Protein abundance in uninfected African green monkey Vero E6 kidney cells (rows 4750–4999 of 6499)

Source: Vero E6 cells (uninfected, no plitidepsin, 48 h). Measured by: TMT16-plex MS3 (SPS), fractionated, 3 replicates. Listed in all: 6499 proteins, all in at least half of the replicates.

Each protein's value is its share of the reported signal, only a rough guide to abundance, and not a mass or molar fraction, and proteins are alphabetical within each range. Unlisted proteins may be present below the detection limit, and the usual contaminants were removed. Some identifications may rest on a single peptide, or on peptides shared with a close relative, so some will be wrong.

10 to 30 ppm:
Symbol	Name	Organism
ACADM	Medium-chain specific acyl-CoA dehydrogenase, mitochondrial	Macaca fascicularis
ADNP2	Activity-dependent neuroprotector homeobox protein 2	Homo sapiens
AGAP1	Arf-GAP with GTPase, ANK repeat and PH domain-containing protein 1	Homo sapiens
AJUBA	LIM domain-containing protein ajuba	Homo sapiens
AKT1S1	Proline-rich AKT1 substrate 1	Homo sapiens
ALDH3B1	Aldehyde dehydrogenase family 3 member B1	Homo sapiens
AMBRA1	Activating molecule in BECN1-regulated autophagy protein 1	Homo sapiens
ANXA7	Annexin A7	Homo sapiens
AP1S1	AP-1 complex subunit sigma-1A	Homo sapiens
AP4M1	AP-4 complex subunit mu-1	Homo sapiens
APOO	MICOS complex subunit MIC26	Homo sapiens
ARAP3	Arf-GAP with Rho-GAP domain, ANK repeat and PH domain-containing protein 3	Homo sapiens
ARHGAP21	Rho GTPase-activating protein 21	Homo sapiens
ARHGEF10L	Rho guanine nucleotide exchange factor 10-like protein	Homo sapiens
ARPC5L	Actin-related protein 2/3 complex subunit 5-like protein	Homo sapiens
ATG12	Ubiquitin-like protein ATG12	Homo sapiens
ATG2B	Autophagy-related protein 2 homolog B	Homo sapiens
ATP11B	Phospholipid-transporting ATPase IF	Homo sapiens
ATP13A3	Polyamine-transporting ATPase 13A3	Homo sapiens
ATP5PF	ATP synthase peripheral stalk subunit F6, mitochondrial	Macaca fascicularis
ATP6AP1	V-type proton ATPase subunit S1	Homo sapiens
ATP7A	Copper-transporting ATPase 1	Homo sapiens
BAG1	BAG family molecular chaperone regulator 1	Homo sapiens
BAG4	BAG family molecular chaperone regulator 4	Homo sapiens
BBS7	BBSome complex member BBS7	Homo sapiens
BBS9	Protein PTHB1	Homo sapiens
BBX	HMG box transcription factor BBX	Homo sapiens
BCLAF3	BCLAF1 and THRAP3 family member 3	Homo sapiens
BRAF	Serine/threonine-protein kinase B-raf	Homo sapiens
C1D	Nuclear nucleic acid-binding protein C1D	Homo sapiens
C5orf24	UPF0461 protein C5orf24	Homo sapiens
CABIN1	Calcineurin-binding protein cabin-1	Homo sapiens
CAMLG	Guided entry of tail-anchored proteins factor CAMLG	Homo sapiens
CARNMT1	Carnosine N-methyltransferase	Homo sapiens
CCDC85C	Coiled-coil domain-containing protein 85C	Homo sapiens
CCDC91	Coiled-coil domain-containing protein 91	Homo sapiens
CCP110	Centriolar coiled-coil protein of 110 kDa	Homo sapiens
CDCA3	Cell division cycle-associated protein 3	Homo sapiens
CDK14	Cyclin-dependent kinase 14	Homo sapiens
CDS2	Phosphatidate cytidylyltransferase 2	Homo sapiens
CEBPB	CCAAT/enhancer-binding protein beta	Homo sapiens
CENPE	Centromere-associated protein E	Homo sapiens
CEP43	Centrosomal protein 43	Macaca fascicularis
CEP85	Centrosomal protein of 85 kDa	Homo sapiens
CIBAR1	CBY1-interacting BAR domain-containing protein 1	Homo sapiens
CLCN7	H(+)/Cl(-) exchange transporter 7	Homo sapiens
COA1	Cytochrome c oxidase assembly factor 1 homolog	Homo sapiens
COMMD1	COMM domain-containing protein 1	Homo sapiens
COMMD7	COMM domain-containing protein 7	Homo sapiens
COMT	Catechol O-methyltransferase	Homo sapiens
COX7A2L	Cytochrome c oxidase subunit 7A2-like, mitochondrial	Homo sapiens
CROCC	Rootletin	Homo sapiens
CTU1	Cytoplasmic tRNA 2-thiolation protein 1	Homo sapiens
CYLD	Ubiquitin carboxyl-terminal hydrolase CYLD	Homo sapiens
D2HGDH	D-2-hydroxyglutarate dehydrogenase, mitochondrial	Homo sapiens
DAAM1	Disheveled-associated activator of morphogenesis 1	Homo sapiens
DCAF10	DDB1- and CUL4-associated factor 10	Homo sapiens
DCAF11	DDB1- and CUL4-associated factor 11	Pongo abelii
DDX11	ATP-dependent DNA helicase DDX11	Homo sapiens
DEPDC5	GATOR1 complex protein DEPDC5	Homo sapiens
DHRS7	Dehydrogenase/reductase SDR family member 7	Homo sapiens
DNAJB2	DnaJ homolog subfamily B member 2	Homo sapiens
DNAJB4	DnaJ homolog subfamily B member 4	Homo sapiens
DNAJC10	DnaJ homolog subfamily C member 10	Homo sapiens
DNMBP	Dynamin-binding protein	Homo sapiens
DROSHA	Ribonuclease 3	Homo sapiens
DUS2	tRNA-dihydrouridine(20) synthase [NAD(P)+]-like	Homo sapiens
DYNLT3	Dynein light chain Tctex-type 3	Homo sapiens
EIF2AK3	Eukaryotic translation initiation factor 2-alpha kinase 3	Homo sapiens
ELAC1	Zinc phosphodiesterase ELAC protein 1	Homo sapiens
EMC2	ER membrane protein complex subunit 2	Homo sapiens
ENDOG	Endonuclease G, mitochondrial	Homo sapiens
ENOSF1	Mitochondrial enolase superfamily member 1	Pongo abelii
EPN2	Epsin-2	Homo sapiens
ESRRA	Steroid hormone receptor ERR1	Homo sapiens
ESS2	Splicing factor ESS-2 homolog	Homo sapiens
ETS1	Protein C-ets-1	Homo sapiens
FAM210A	Protein FAM210A	Homo sapiens
FBXL6	F-box/LRR-repeat protein 6	Homo sapiens
FBXO28	F-box only protein 28	Homo sapiens
FBXO9	F-box only protein 9	Homo sapiens
FGFR3	Fibroblast growth factor receptor 3	Homo sapiens
FLCN	Folliculin	Homo sapiens
FOXP1	Forkhead box protein P1	Homo sapiens
GCSH	Glycine cleavage system H protein, mitochondrial	Homo sapiens
GFPT2	Glutamine--fructose-6-phosphate aminotransferase [isomerizing] 2	Homo sapiens
GLTP	Glycolipid transfer protein	Homo sapiens
GNPNAT1	Glucosamine 6-phosphate N-acetyltransferase	Homo sapiens
GPR107	Protein GPR107	Homo sapiens
GTPBP2	GTP-binding protein 2	Homo sapiens
GYG1	Glycogenin-1	Homo sapiens
HEBP2	Heme-binding protein 2	Homo sapiens
HGH1	Protein HGH1 homolog	Homo sapiens
HID1	Protein HID1	Homo sapiens
HMCES	Abasic site processing protein HMCES	Homo sapiens
HSPBP1	Hsp70-binding protein 1	Macaca fascicularis
HUS1	Checkpoint protein HUS1	Homo sapiens
ICMT	Protein-S-isoprenylcysteine O-methyltransferase	Homo sapiens
IL1RAP	Interleukin-1 receptor accessory protein	Homo sapiens
ITGB5	Integrin beta-5	Papio cynocephalus
KBTBD2	Kelch repeat and BTB domain-containing protein 2	Homo sapiens
KCTD10	BTB/POZ domain-containing adapter for CUL3-mediated RhoA degradation protein 3	Homo sapiens
KDELR1	ER lumen protein-retaining receptor 1	Homo sapiens
KDM6A	Lysine-specific demethylase 6A	Homo sapiens
KHK	Ketohexokinase	Homo sapiens
KHNYN	Protein KHNYN	Homo sapiens
L3HYPDH	Trans-3-hydroxy-L-proline dehydratase	Homo sapiens
LGALS8	Galectin-8	Homo sapiens
LIMD1	LIM domain-containing protein 1	Homo sapiens
LRCH1	Leucine-rich repeat and calponin homology domain-containing protein 1	Homo sapiens
MCF2L	Guanine nucleotide exchange factor DBS	Homo sapiens
MEX3D	RNA-binding protein MEX3D	Homo sapiens
MGRN1	E3 ubiquitin-protein ligase MGRN1	Homo sapiens
MIEF1	Mitochondrial dynamics protein MIEF1	Homo sapiens
MRPL21	Large ribosomal subunit protein bL21m	Homo sapiens
MRPL30	Large ribosomal subunit protein uL30m	Homo sapiens
MRPS11	Small ribosomal subunit protein uS11m	Homo sapiens
MTFR1L	Mitochondrial fission regulator 1-like	Homo sapiens
N4BP2	NEDD4-binding protein 2	Homo sapiens
NDFIP2	NEDD4 family-interacting protein 2	Homo sapiens
NDUFA8	NADH dehydrogenase [ubiquinone] 1 alpha subcomplex subunit 8	Gorilla gorilla
NDUFAF3	NADH dehydrogenase [ubiquinone] 1 alpha subcomplex assembly factor 3	Homo sapiens
NDUFB4	NADH dehydrogenase [ubiquinone] 1 beta subcomplex subunit 4	Gorilla gorilla
NDUFB5	NADH dehydrogenase [ubiquinone] 1 beta subcomplex subunit 5, mitochondrial	Gorilla gorilla
NEPRO	Nucleolus and neural progenitor protein	Homo sapiens
OGDHL	2-oxoglutarate dehydrogenase-like, mitochondrial	Homo sapiens
OSBPL5	Oxysterol-binding protein-related protein 5	Homo sapiens
OXSM	3-oxoacyl-[acyl-carrier-protein] synthase, mitochondrial	Homo sapiens
PACRGL	PACRG-like protein	Homo sapiens
PARP10	Protein mono-ADP-ribosyltransferase PARP10	Homo sapiens
PDE5A	cGMP-specific 3',5'-cyclic phosphodiesterase	Homo sapiens
PDE6D	Retinal rod rhodopsin-sensitive cGMP 3',5'-cyclic phosphodiesterase subunit delta	Homo sapiens
PDRG1	p53 and DNA damage-regulated protein 1	Homo sapiens
PHAF1	Phagosome assembly factor 1	Homo sapiens
PHAX	Phosphorylated adapter RNA export protein	Homo sapiens
PHRF1	PHD and RING finger domain-containing protein 1	Homo sapiens
PIAS2	E3 SUMO-protein ligase PIAS2	Homo sapiens
PIAS4	E3 SUMO-protein ligase PIAS4	Homo sapiens
PIGO	GPI ethanolamine phosphate transferase 3, catalytic subunit	Homo sapiens
PIGU	GPI-anchor transamidase component PIGU	Homo sapiens
PIH1D1	PIH1 domain-containing protein 1	Homo sapiens
PIK3C2A	Phosphatidylinositol 4-phosphate 3-kinase C2 domain-containing subunit alpha	Homo sapiens
PIK3CA	Phosphatidylinositol 4,5-bisphosphate 3-kinase catalytic subunit alpha isoform	Homo sapiens
PIK3CD	Phosphatidylinositol 4,5-bisphosphate 3-kinase catalytic subunit delta isoform	Homo sapiens
PNPLA7	Patatin-like phospholipase domain-containing protein 7	Homo sapiens
POLR2L	DNA-directed RNA polymerases I, II, and III subunit RPABC5	Homo sapiens
POLR3E	DNA-directed RNA polymerase III subunit RPC5	Homo sapiens
POMGNT2	Protein O-linked-mannose beta-1,4-N-acetylglucosaminyltransferase 2	Homo sapiens
PRR14L	Protein PRR14L	Homo sapiens
PSMG3	Proteasome assembly chaperone 3	Homo sapiens
PTPRA	Receptor-type tyrosine-protein phosphatase alpha	Homo sapiens
QRSL1	Glutamyl-tRNA(Gln) amidotransferase subunit A, mitochondrial	Macaca fascicularis
RAB11FIP2	Rab11 family-interacting protein 2	Homo sapiens
RAB4B	Ras-related protein Rab-4B	Homo sapiens
RAB6B	Ras-related protein Rab-6B	Homo sapiens
RBM3	RNA-binding protein 3	Homo sapiens
RBSN	Rabenosyn-5	Homo sapiens
RECQL	ATP-dependent DNA helicase Q1	Homo sapiens
RFXAP	Regulatory factor X-associated protein	Homo sapiens
RGL1	Ral guanine nucleotide dissociation stimulator-like 1	Homo sapiens
RIN1	Ras and Rab interactor 1	Homo sapiens
RMDN3	Regulator of microtubule dynamics protein 3	Homo sapiens
RNF11	RING finger protein 11	Homo sapiens
ROGDI	Protein rogdi homolog	Homo sapiens
RPL37	Large ribosomal subunit protein eL37	Homo sapiens
RPS19BP1	Active regulator of SIRT1	Homo sapiens
RRP36	Ribosomal RNA processing protein 36 homolog	Homo sapiens
RTF2	Replication termination factor 2	Macaca fascicularis
RTN4RL2	Reticulon-4 receptor-like 2	Homo sapiens
SAP30	Histone deacetylase complex subunit SAP30	Homo sapiens
SARG	Specifically androgen-regulated gene protein	Homo sapiens
SBF2	Myotubularin-related protein 13	Homo sapiens
SCAPER	S phase cyclin A-associated protein in the endoplasmic reticulum	Homo sapiens
SDE2	Splicing regulator SDE2	Homo sapiens
SEC23A	Protein transport protein Sec23A	Homo sapiens
SELENOO	Protein adenylyltransferase SelO, mitochondrial	Homo sapiens
SEMA4D	Semaphorin-4D	Homo sapiens
SENP7	Sentrin-specific protease 7	Homo sapiens
SEPSECS	O-phosphoseryl-tRNA(Sec) selenium transferase	Pongo abelii
SEPTIN3	Neuronal-specific septin-3	Homo sapiens
SHKBP1	SH3KBP1-binding protein 1	Homo sapiens
SIPA1L1	Signal-induced proliferation-associated 1-like protein 1	Homo sapiens
SIRT1	NAD-dependent protein deacetylase sirtuin-1	Homo sapiens
SLC2A8	Solute carrier family 2, facilitated glucose transporter member 8	Homo sapiens
SLC5A6	Sodium-dependent multivitamin transporter	Homo sapiens
SLC9A1	Sodium/hydrogen exchanger 1	Homo sapiens
SLU7	Pre-mRNA-splicing factor SLU7	Homo sapiens
SMAP1	Stromal membrane-associated protein 1	Homo sapiens
SMAP2	Stromal membrane-associated protein 2	Homo sapiens
SMYD3	Histone-lysine N-methyltransferase SMYD3	Homo sapiens
SNX15	Sorting nexin-15	Homo sapiens
SNX18	Sorting nexin-18	Homo sapiens
SP1	Transcription factor Sp1	Homo sapiens
SPARC	SPARC	Pongo abelii
SPC25	Kinetochore protein Spc25	Homo sapiens
SRA1	Steroid receptor RNA activator 1	Homo sapiens
SRGAP1	SLIT-ROBO Rho GTPase-activating protein 1	Homo sapiens
STAT4	Signal transducer and activator of transcription 4	Homo sapiens
STXBP6	Syntaxin-binding protein 6	Homo sapiens
SUSD5	Sushi domain-containing protein 5	Homo sapiens
TACC3	Transforming acidic coiled-coil-containing protein 3	Homo sapiens
TAF1	Transcription initiation factor TFIID subunit 1	Homo sapiens
TAFA4	Chemokine-like protein TAFA-4	Homo sapiens
TAX1BP1	Tax1-binding protein 1 homolog	Homo sapiens
TBCC	Tubulin-specific chaperone C	Homo sapiens
TCAF1	TRPM8 channel-associated factor 1	Pongo abelii
TCF25	Ribosome quality control complex subunit TCF25	Homo sapiens
TFDP1	Transcription factor Dp-1	Homo sapiens
TGFB1	Transforming growth factor beta-1 proprotein	Chlorocebus sabaeus
TGOLN2	Trans-Golgi network integral membrane protein 2	Homo sapiens
TM7SF2	Delta(14)-sterol reductase TM7SF2	Homo sapiens
TMEM63B	Mechanosensitive cation channel TMEM63B	Homo sapiens
TMX4	Thioredoxin-related transmembrane protein 4	Homo sapiens
TOMM22	Mitochondrial import receptor subunit TOM22 homolog	Homo sapiens
TOMM40L	Mitochondrial import receptor subunit TOM40B	Homo sapiens
TOR1A	Torsin-1A	Macaca fascicularis
TRAPPC6B	Trafficking protein particle complex subunit 6B	Homo sapiens
TRDMT1	tRNA (cytosine(38)-C(5))-methyltransferase	Homo sapiens
TRIM3	Tripartite motif-containing protein 3	Homo sapiens
TRMT2B	tRNA (uracil-5-)-methyltransferase homolog B	Homo sapiens
TTC7A	Tetratricopeptide repeat protein 7A	Homo sapiens
TTC9C	Tetratricopeptide repeat protein 9C	Homo sapiens
TTPAL	Alpha-tocopherol transfer protein-like	Homo sapiens
TTYH3	Protein tweety homolog 3	Homo sapiens
UBE2E1	Ubiquitin-conjugating enzyme E2 E1	Homo sapiens
UBE2G1	Ubiquitin-conjugating enzyme E2 G1	Homo sapiens
UBTD2	Ubiquitin domain-containing protein 2	Homo sapiens
ULK1	Serine/threonine-protein kinase ULK1	Homo sapiens
UNC119	Protein unc-119 homolog A	Homo sapiens
UNC13B	Protein unc-13 homolog B	Homo sapiens
UPF3B	Regulator of nonsense transcripts 3B	Homo sapiens
USE1	Vesicle transport protein USE1	Homo sapiens
USF2	Upstream stimulatory factor 2	Homo sapiens
USP25	Ubiquitin carboxyl-terminal hydrolase 25	Homo sapiens
USP42	Ubiquitin carboxyl-terminal hydrolase 42	Homo sapiens
USP46	Ubiquitin carboxyl-terminal hydrolase 46	Homo sapiens
VCPKMT	Protein N-lysine methyltransferase METTL21D	Homo sapiens
VIM	Vimentin	Chlorocebus sabaeus
VPS26C	Vacuolar protein sorting-associated protein 26C	Homo sapiens
VPS54	Vacuolar protein sorting-associated protein 54	Homo sapiens
VPS72	Vacuolar protein sorting-associated protein 72 homolog	Homo sapiens
WWTR1	WW domain-containing transcription regulator protein 1	Homo sapiens
YES1	Tyrosine-protein kinase Yes	Homo sapiens
YOD1	Ubiquitin thioesterase OTU1	Homo sapiens
YPEL5	Protein yippee-like 5	Chlorocebus sabaeus
ZBED1	E3 SUMO-protein ligase ZBED1	Homo sapiens
ZC3H8	Zinc finger CCCH domain-containing protein 8	Homo sapiens
ZFYVE19	Abscission/NoCut checkpoint regulator	Homo sapiens
ZNF219	Zinc finger protein 219	Homo sapiens
ZNF592	Zinc finger protein 592	Homo sapiens